**Plasmodium falciparum PF3D7_1344800 aspartate carbamoyltransferase**

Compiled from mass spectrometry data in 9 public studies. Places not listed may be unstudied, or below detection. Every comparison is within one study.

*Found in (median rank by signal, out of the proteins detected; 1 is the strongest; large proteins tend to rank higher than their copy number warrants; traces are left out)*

- asexual blood stage (Plasmodium falciparum with Homo sapiens)  no. 490 of 5900 (1 study)
- cultured cells  no. 400 of 3500 (3 studies, 140 to 460)
- cultured cells (Plasmodium falciparum with Homo sapiens)  no. 500 of 2500 (1 study)
- gametocytes  no. 840 of 3300 (2 studies, 230 to 1400)
- stage V gametocytes  no. 820 of 2300 (1 study)

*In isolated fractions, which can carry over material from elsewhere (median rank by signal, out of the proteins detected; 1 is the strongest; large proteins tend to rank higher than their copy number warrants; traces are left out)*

- gametocytes, 25-35% sucrose fraction  no. 100 of 1600 (1 study)
- gametocytes, 35-45% sucrose fraction  no. 240 of 1700 (1 study)
- gametocytes, 45-60% sucrose fraction  no. 290 of 1700 (1 study)

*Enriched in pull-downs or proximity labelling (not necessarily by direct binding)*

- probe 1591 pull-down vs DMSO control [probe pull-downs from saponin-freed Plasmodium falciparum 3D7 blood-stage parasites]: quantified only in probe 1591 (n=3)